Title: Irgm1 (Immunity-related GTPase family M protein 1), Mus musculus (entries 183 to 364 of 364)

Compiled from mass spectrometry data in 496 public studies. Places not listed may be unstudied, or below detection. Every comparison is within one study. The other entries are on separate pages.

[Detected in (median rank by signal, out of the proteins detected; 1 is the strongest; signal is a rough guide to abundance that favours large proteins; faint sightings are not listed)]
  prefrontal cortex [no. 3000 of 5500 (2 studies)]
  brown adipose tissue [no. 3000 of 5300 (6 studies, 2000 to 3600)]
  calvaria [no. 2800 of 4600 (1 study)]
  Th2 cells [no. 3500 of 7200 (2 studies, 3100 to 3900)]
  aorta [no. 2800 of 4600 (2 studies, 2700 to 3000)]
  femur [no. 3400 of 6200 (1 study)]
  lung adenocarcinoma cells [no. 3200 of 5500 (1 study)]
  brain [no. 3300 of 6100 (15 studies, middle half 2800 to 4200)]
  Hoxb8-derived neutrophils [no. 2700 of 3900 (1 study)]
  forearm bone [no. 3500 of 6400 (1 study)]
  nucleus accumbens [no. 3200 of 5400 (1 study)]
  MutuDC cells [no. 3600 of 6400 (1 study)]
  spinal cord stem cell cultures [no. 4000 of 7700 (1 study)]
  IMG microglial cells [no. 4100 of 7700 (2 studies, 3600 to 4600)]
  retina [no. 3600 of 6100 (3 studies, 2700 to 3800)]
  cerebellum [no. 3900 of 7000 (2 studies, 3700 to 4100)]
  hippocampus [no. 3800 of 6700 (9 studies, middle half 3700 to 4300)]
  cortical neurons (Mus musculus with West Nile virus) [no. 3300 of 4800 (1 study)]
  round spermatids [no. 4000 of 7000 (1 study)]
  MH22a cells [no. 3800 of 6300 (1 study)]
  NIH-3T3 cells [no. 3700 of 5800 (4 studies, 2600 to 4300)]
  cardiac outflow tract [no. 3800 of 6200 (1 study)]
  MIN6 cells [no. 4500 of 8300 (1 study)]
  hippocampal neurons [no. 4300 of 7300 (2 studies, 3200 to 5500)]
  hypothalamus [no. 4000 of 6300 (3 studies, 3600 to 4300)]
  NSC-34 cells [no. 4100 of 6300 (1 study)]
  striatum [no. 4700 of 7800 (3 studies, 3400 to 5000)]
  bone marrow inflammatory monocytes [no. 4400 of 6700 (1 study)]
  cerebral cortex [no. 4600 of 7000 (5 studies, 3900 to 5800)]
  spermatogonia [no. 4700 of 7300 (1 study)]

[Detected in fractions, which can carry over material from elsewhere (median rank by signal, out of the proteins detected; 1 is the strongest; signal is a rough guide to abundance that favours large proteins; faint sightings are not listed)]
  spleen, integral membranes [no. 320 of 2200 (1 study)]
  RAW264.7 cells, phagosomes [no. 380 of 2800 (1 study)]
  primary hepatocytes, insoluble fraction [no. 360 of 2200 (1 study)]
  splenic dendritic cells, plasma membrane [no. 290 of 1400 (1 study)]
  kidney, integral membranes [no. 380 of 1700 (1 study)]
  heart, mitochondria [no. 560 of 3000 (1 study)]
  splenic dendritic cells, intracellular compartment [no. 430 of 1500 (1 study)]
  bone marrow, membranes [no. 1100 of 8500 (1 study)]
  T-cell blasts, exosomes [no. 660 of 3100 (1 study)]
  T-cell blasts, T-cell immunological synaptosomes [no. 690 of 3300 (1 study)]
  brain microvessels, microvascular fragments [no. 1200 of 9100 (1 study)]
  small intestinal epithelial cells, membranes [no. 980 of 6400 (1 study)]
  liver, cytoplasm [no. 1000 of 6600 (1 study)]
  cerebral cortex, synaptosomes [no. 1100 of 8100 (1 study)]
  heart, membranes [no. 890 of 4900 (1 study)]
  hippocampus, synaptosomes [no. 1200 of 8100 (1 study)]
  lung, integral membranes [no. 620 of 2200 (1 study)]
  liver, mitochondria [no. 680 of 2600 (2 studies, 620 to 750)]
  brain endothelial cells, extracellular vesicles [no. 1100 of 4900 (1 study)]
  liver, nuclear extract [no. 1300 of 6500 (1 study)]
  embryonic fibroblasts, membranes [no. 1000 of 3700 (1 study)]

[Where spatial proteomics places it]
  plasma membrane [liver]

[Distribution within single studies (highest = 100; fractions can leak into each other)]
  liver 100, kidney 79, brain 17
  kidney 100, spleen 68, lung 43, thymus 23
  cultured microglia 100, microglia 13, BV-2 cells 8
  liver 100, kidney 73, brain 25
  large intestine 100, liver 76, spleen 75, kidney 61, down to brain 30
  sciatic nerve 100, dorsal root ganglion 97, dorsal spinal cord 85, paw skin 45
  fractions of 4T1 cells: large extracellular vesicles 100, 2800 g pellet 93, small extracellular vesicles 66, blebbisomes 56, down to motile vesicles 12

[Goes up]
  3T3-L1 adipocytes differentiated in culture | Lactobacillus reuteri lysate vs untreated, day 8 of differentiation | 1.6-fold (n=4)
  primary B cells from mouse lymph nodes, activated in culture | LPS + IL-4 stimulation vs naive | 2.3-fold (n=3)
  CD19+ B cells sorted from lymph nodes of adult C57BL/6 mice | LPS and IL-4 (24 h) vs naive | 1.8-fold (n=3)
  B cells purified from lymph nodes of adult C57BL/6 mice | anti-CD40 + IL-4 (40 h) vs naive | 1.9-fold (n=3)
  cytoplasmic fraction of bone marrow cells from INR leukemic mice co-cultured with bone marrow endothelial cells | Compound 27 Elovl1 inhibitor (5 days) vs vehicle | 1.9-fold (n=3)
  membrane fraction of bone marrow cells from INR leukemic mice co-cultured with bone marrow endothelial cells | Compound 27 Elovl1 inhibitor (7 days) vs vehicle | 2.4-fold (n=3)
  bone marrow-derived macrophages from mice | LPS (24 h) vs untreated, wild type | 1.9-fold (n=3)
  bone marrow-derived macrophages of C57BL/6 mice differentiated in culture with CSF1 | LPS vs untreated | 1.9-fold (n=3)
  bone marrow-derived macrophages differentiated in vitro with M-CSF from C57BL/6J mice | LPS (10 ng/ml, 24 h) vs untreated | 1.5-fold (n=4)
  brain of C57BL/6J mice | 4 weeks vs 1 week of age | 2-fold (n=9)
  cultured Kras-driven mouse cancer cells (PMXS vector control line) | 24 h starvation vs untreated | 1.5-fold (n=3)
  cultured Kras-driven mouse cancer cells (PMXS vector control line) | interferon gamma vs untreated | 1.8-fold (n=3)
  decellularized extracellular matrix of colon from mice | DSS colitis day 10 vs healthy | 2.7-fold (n=5)
  isolated colonic epithelial cells of mice | Citrobacter rodentium infection (14 days) vs uninfected, in epithelial Dhps-deleted mice | 2.7-fold (n=3)
  EpCAM+ colonic epithelial cells sorted from distal colon of C57BL/6 mice | wild-type C. rodentium-attached cells (6 dpi) vs uninfected | 1.5-fold (n=3)
  corpus callosum of mice | lysolecithin lesion at 7 dpi vs no injection | 1.8-fold (n=4)
  corpus callosum of mice | lysolecithin lesion at 14 dpi vs no injection | 2.5-fold (n=5)
  distal colon of mice | treated vs untreated | 1.7-fold (n=8)
  mouse embryonic fibroblasts and early iPSC colonies during reprogramming with Yamanaka factors | CYLD-deficient vs wild-type, day 3 of reprogramming | 5.8-fold (n=3)
  mouse embryonic fibroblasts and early iPSC colonies during reprogramming with Yamanaka factors | CYLD-deficient vs wild-type, day 4 of reprogramming | 1.6-fold (n=3)
  immortalized mouse embryonic fibroblasts | Clpp knockout vs control, both with non-targeting siRNA | 2.4-fold (n=3)
  mouse embryonic stem cells (E14TG2a) differentiated towards epiblast-like cells | 24 h of epiblast-like cell induction vs untreated | 4.6-fold (n=4)
  mouse embryonic stem cells (E14TG2a) differentiated towards epiblast-like cells | 48 h of epiblast-like cell induction vs untreated | 8.5-fold (n=4)
  mouse embryonic stem cells (E14TG2a) differentiated towards epiblast-like cells | 72 h of epiblast-like cell induction vs untreated | 3.1-fold (n=4)
  mouse E14Tg2a embryonic stem cells | serum/LIF steady state vs 2iL ground state | 2.1-fold (n=3)
  mouse E14Tg2a embryonic stem cells | epiblast-like stem cells (72 h) vs 2iL ground state | 1.8-fold (n=3)
  mouse E14Tg2a embryonic stem cells | 2iL to serum/LIF for 3 days vs 2iL | 1.9-fold (n=3)
  epiblast-like cells differentiated for 48 h from mouse J1 embryonic stem cells vs naive mouse J1 embryonic stem cells cultured in 2i/LIF | epiblast-like cells (48 h differentiation) vs naive embryonic stem cells, both wild type | 2.9-fold (n=3)
  epididymal visceral white adipose tissue of mice | 4 weeks high-fat diet then 4 weeks chow vs 8 weeks regular chow | 3.1-fold (n=5)
  mouse EPP2 pancreatic cancer cells with doxycycline-induced Cas9 | 50 nM rapamycin (40 h) vs DMSO in control cells | 2-fold (n=5)
  mouse EPP2 pancreatic cancer cells with doxycycline-induced Cas9 | 50 nM rapamycin (40 h) vs DMSO in Ctu1 knockout cells | 1.9-fold (n=5)
  mouse embryonic stem cell-derived gastruloids | 48 h vs 0 h | 7.1-fold (n=3)
  immortalized adult-derived mouse microglial (IMG) cells | LPS (24 h) vs untreated, in wild type cells | 3.9-fold (n=3)
  immortalized adult-derived mouse microglial (IMG) cells | LPS (24 h) vs untreated, in Kdm5b knockout cells | 3.1-fold (n=3)
  immortalised bone marrow-derived macrophages (iBMDM) from mice, control sgRNA | LPS (12 h) vs untreated | 1.9-fold (n=4)
  immortalized bone-marrow-derived macrophages from mice | Pam3CSK4 (100 ng/mL, 6 h) vs untreated | 1.7-fold (n=3)
  immortalized bone-marrow-derived macrophages from mice | extracellular Kdo2-lipid A (1 ng/mL, 24 h) vs untreated | 1.6-fold (n=3)
  immortalized bone-marrow-derived macrophages from mice | transfected Kdo2-lipid A (1 ng/mL, 24 h) vs untreated | 1.7-fold (n=3)
  immortalized bone-marrow-derived macrophages from mice | Pam3CSK4 priming then transfected Kdo2-lipid A vs untreated | 1.9-fold (n=3)
  immortalized mouse macrophages (wild type) | LPS (6 h) vs untreated | 4.9-fold (n=3)
  immortalized mouse macrophages (wild type) | LPS (24 h) vs untreated | 5.5-fold (n=3)
  immortalized mouse macrophages with CRISPR MARCKS knockout | LPS (6 h) vs untreated, in MARCKS knockout cells | 5.8-fold (n=3)
  immortalized mouse macrophages with CRISPR MARCKS knockout | LPS (24 h) vs untreated, in MARCKS knockout cells | 5.2-fold (n=3)
  intestinal epithelial cells isolated from the colon of mice | wild-type Citrobacter rodentium infection vs uninfected | 1.9-fold (n=2)
  J774.2 mouse macrophage cells | Mycobacterium tuberculosis infection (MOI 5, 24 h) vs uninfected | 2.2-fold (n=3)
  extracellular vesicles from J774 mouse macrophage cultures | Coxiella burnetii infection vs uninfected | 2-fold
  kidney of C57BL/6J mice | 4 weeks vs 1 week of age | 2.3-fold (n=10)
  kidney of adult male C57BL/6 mice | sepsis-associated acute kidney injury vs sepsis without kidney injury, both 24 h after LPS | 1.8-fold (n=6)
  Slc33a1 knockout KPK mouse lung cancer cells | Slc33a1 knockout with empty vector vs Slc33a1 cDNA add-back | 1.6-fold (n=3)
  leukemia stem cell-enriched GFP+Kit+ bone marrow cells from mice transplanted with LSK cells transduced with an oncogene | AML1-ETO-driven vs MLL-AF9-driven leukemia | 2.2-fold (n=4)
  Lin-negative leukemia stem cells sorted from spleens of leukemic mice | Slc6a6 (TauT) knockout vs wild type | 1.8-fold (n=5)
  liver of mice | HPRT1 DsiRNA lipid nanoparticles vs no lipid nanoparticles, wild type | 3.5-fold (n=3)
  liver of mice | HPRT1 DsiRNA lipid nanoparticles vs no lipid nanoparticles, LDLR knockout | 3.6-fold (n=3)
  liver of adult mice fed a high-fat, high-fructose, high-cholesterol (HFFC) diet | arachidonic acid-rich ARASCO oil diet vs standard HFFC diet, in Faah S268D knock-in mice | 1.5-fold (n=7)
  cytoplasmic fraction of livers from 3-month-old C57BL/6 mice | hepatocyte-specific Atg7 knockout vs control | 1.7-fold
  cytoplasmic fraction of livers from 3-month-old C57BL/6 mice | hepatocyte Atg7 knockout with p62 T352A vs control | 1.8-fold
  lung of adult male C57BL/6 mice | LPS vs saline control | 1.8-fold (n=3)
  lung of adult male C57BL/6 mice | LPS plus insulin vs saline control | 1.8-fold (n=3)
  lung tissue of mice | bleomycin vs saline, in Vcan heterozygous mice | 1.5-fold (n=3)
  mouse macrophages in culture | Neisseria OMVs (50 µg/mL, 24 h) vs PBS | 2.3-fold (n=3)
  macrophages differentiated in culture from mouse Hoxb8 progenitors with M-CSF | LPS (100 ng/ml, 24 h) vs untrained | 4.2-fold (n=4)
  macrophages differentiated in culture from mouse Hoxb8 progenitors with M-CSF | poly(I:C) (10 µg/ml, 24 h) vs untrained | 5-fold (n=4)
  matrix vesicles isolated from extracellular matrix of MC3T3-E1 mouse osteoblast cultures | day 21 vs day 7 of osteogenic differentiation | 1.6-fold (n=3)
  mouse embryonic fibroblast (MEF) cells | osmotic stress (sucrose 450 mosm/L, 24 h) vs control medium, both mock transfected | 2.8-fold (n=5)
  mouse embryonic fibroblast (MEF) cells | osmotic stress (sucrose 450 mosm/L, 24 h) vs control medium, both Bpgm knockdown | 2.2-fold (n=5)
  mouse MH22a hepatoma cells | tirapazamine-resistant subline (kept in 5 µM tirapazamine) vs parental line | 2.2-fold (n=3)
  MutuDC dendritic cell line from mouse | CpG vs mock | 5.4-fold (n=3)
  MutuDC dendritic cell line from mouse | bafilomycin A1 vs mock | 2.5-fold (n=3)
  primary hepatocytes isolated from liver of adult male C57BL/6NTac mice and 2D-cultured vs liver of adult male C57BL/6NTac mice | 24 h 2D culture of primary hepatocytes vs whole liver | 5.4-fold (n=8)
  mouse RAW264.7 macrophage cell line | IFN-γ and LPS (24 h) vs untreated | 7.3-fold (n=3, technical repeats)
  phagosomes isolated from RAW264.7 mouse macrophages | IFN-γ activation vs resting | 11-fold (n=3)
  RAW264.7-Dox-Cas9 mouse macrophage cells with Cas9 induced by doxycycline | LPS vs untreated, in ROSA control knockout cells | 3.2-fold (n=3)
  mouse RAW 264.7 macrophage cells | LPS (24 h) vs untreated | 1.5-fold (n=3)
  spleen of C57BL/6J mice | 4 weeks vs 1 week of age | 1.8-fold (n=10)
  synaptic membrane fraction from striatum of mice | glutamatergic neuron-specific Fbxo7 knockout vs wild type | 2.2-fold (n=3)
  in vitro-expanded IL-17-producing γδ T cells from mouse lymph nodes | IL-1β and IL-23 (psoriatic) vs IL-7 alone (homeostatic) | 2.5-fold (n=12)

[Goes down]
  primary B cells from mouse lymph nodes | activated vs naive | 2.4-fold (n=3)
  B cells purified from lymph nodes of adult C57BL/6 mice | anti-IgM (40 h) vs naive | 1.5-fold (n=3)
  immortalized mouse embryonic fibroblasts | Lonp1 siRNA knockdown (48 h) vs non-targeting siRNA | quantified only in control (n=3)
  immortalized mouse embryonic fibroblasts | Lonp1 siRNA knockdown vs non-targeting siRNA, both in Clpp knockout cells | 2-fold (n=3)
  heart tissue of mice | heterozygous Chchd10 mutant knock-in vs wild type | 1.3-fold (n=4)
  Hoxb8-immortalized myeloid progenitors from C57BL/6 mice differentiated into macrophages in culture | CCDC134 knockout vs control sgRen | 2.1-fold (n=4)
  immortalized adult-derived mouse microglial (IMG) cells | Kdm5b knockout pool vs wild type, both with 50 mM ethanol for 24 h | 1.6-fold (n=3)
  immortalized adult-derived mouse microglial (IMG) cells | Kdm5b knockout pool vs wild type, both with LPS for 24 h | 1.7-fold (n=3)
  liver of adult C57BL/6 mice | NRF1 knockout vs control | 2.4-fold (n=12)
  naive CD4+ T cells purified from spleens of mice | 24 h activation with anti-CD3/CD28 vs resting, young mice | 2.4-fold (n=3)
  RAW264.7-Dox-Cas9 mouse macrophage cells with Cas9 induced by doxycycline | Psmb7 knockout vs ROSA control knockout, both stimulated with LPS | 1.7-fold (n=3)
  flow-sorted splenic CD4+ T cells from Plasmodium chabaudi-infected mice at day 6 of infection | activated (CD11a-positive) vs control (CD11a-negative) CD4+ T cells, in wild-type mice | 1.7-fold (n=3)
  subcutaneous white adipose tissue of adult male C57BL/6 mice | high-fat diet in low responders vs control diet | 1.7-fold (n=5)

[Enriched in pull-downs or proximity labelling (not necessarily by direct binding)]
  Strep-Tactin pull-downs from short-term expanded primary CD4+ T cells of mice | CD5-OST pull-down vs wild-type control pull-down, not stimulated | 2.7-fold (n=3)
  Strep-Tactin pull-downs from short-term expanded primary CD4+ T cells of mice | CD5-OST pull-down vs wild-type control pull-down, anti-CD3 and anti-CD4 stimulation for 30 s | quantified only in CD5 30 s (n=3)
  Strep-Tactin pull-downs from short-term expanded primary CD4+ T cells of mice | CD5-OST pull-down vs wild-type control pull-down, anti-CD3 and anti-CD4 stimulation for 120 s | 4-fold (n=3)
  microcystin-LR bead pull-downs from mouse embryonic fibroblasts | microcystin-LR beads vs empty beads, double knockout cells | 2.7-fold (n=3)
  acyl-biotin exchange pull-downs from immortalized mouse bone marrow-derived macrophages | hydroxylamine-treated vs no-hydroxylamine control, untreated cells | 18-fold (n=3)
  acyl-biotin exchange pull-downs from immortalized mouse bone marrow-derived macrophages | hydroxylamine-treated vs no-hydroxylamine control, LPS-stimulated cells | 18-fold (n=3)
  lysosome immunoprecipitates from liver of adult mice | LysoTag (L+) lysosome IP vs control (L-) IP | 41-fold (n=3)
  chromatin immunoprecipitates from formaldehyde-crosslinked lung of C57BL/6N mice | CLOCK pull-down vs IgG control, ZT7 | quantified only in CLOCK ZT7 (n=3)
  streptavidin pull-downs from mouse MuTuDC dendritic cells expressing TurboID-IRAP | biotin added vs no biotin, after yeast cell uptake | quantified only in with biotin (n=4)
  anti-HA lysosome immunoprecipitates from mouse Neuro-2a neuroblastoma cells | TMEM192-3xHA anti-HA LysoIP vs untagged background, cells expressing human APOE3 | 9.4-fold (n=3)
  anti-FLAG pull-downs from conditionally immortalized mouse podocytes (hsMPs) expressing 3XFLAG-tagged protein | 3XFLAG-YAP pull-down vs 3XFLAG-Ruby pull-down | 8.2-fold (n=5)
  anti-FLAG pull-downs from conditionally immortalized mouse podocytes (hsMPs) expressing 3XFLAG-tagged protein | 3XFLAG-TAZ pull-down vs 3XFLAG-Ruby pull-down | 5.1-fold (n=5)

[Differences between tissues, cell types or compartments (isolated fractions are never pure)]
  extracellular vesicles from mouse 4T1 breast cancer cells | MoVes vs small EVs | 4.8-fold lower (n=3)
  extracellular vesicles from mouse 4T1 breast cancer cells | MoVes vs large EVs | 9.2-fold lower (n=3)
  Mus musculus | isolated brain endothelial cells vs full brain tissue | 7.3-fold higher (n=4)
  Mus musculus | kidney vs brain | 4.5-fold higher (n=2)
  Mus musculus | kidney vs brain | 2.9-fold higher (n=2)
  Mus musculus nuclear extract | kidney vs liver, ZT4 | 3-fold lower (n=3)
  Mus musculus nuclear extract | kidney vs liver, ZT7 | 2-fold lower (n=3)
  heart tissue of mice | left atrium vs left ventricle | 1.6-fold higher (n=3)
  Mus musculus | liver vs brain | 5.8-fold higher (n=2)
  Mus musculus | liver vs brain | 4-fold higher (n=2)
  Mus musculus | lung vs kidney | 2.6-fold lower (n=3)
  Mus musculus nuclear extract | lung vs liver, ZT7 | 2.3-fold lower (n=3)
  Mus musculus | sorted mast cells vs total peritoneal exudate cells | 6.8-fold higher (n=6)
  Mus musculus | pDC vs cDC1 | 1.7-fold higher (n=4)
  heart tissue of mice | right atrium vs right ventricle | 1.5-fold higher (n=3)
  Mus musculus T-cell blasts | TIS vs parental cell lysate | 2.5-fold higher (n=3)
  Mus musculus T-cell blasts | exosomes vs parental cell lysate | 3.7-fold higher (n=3)
  Mus musculus T-cell blasts | TIS vs parental cell lysate | 4-fold higher (n=3)
  Mus musculus T-cell blasts | exosomes vs parental cell lysate | 2.2-fold higher (n=3)
  Mus musculus | thymus vs spleen | 3.4-fold lower (n=3)

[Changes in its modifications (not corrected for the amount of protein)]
  S48 phosphorylation (Q60766): ULK1/ULK2 double knockout mouse embryonic fibroblasts | human ULK1 re-expression vs vector control, both starved in HBSS | 15-fold higher (n=5)
  Y22 phosphorylation (Q60766): mouse NMuMG mammary epithelial cells stably expressing the indicated construct | full-length Fgfr2 overexpression vs GFP | quantified only in Fgfr2-FL (n=4)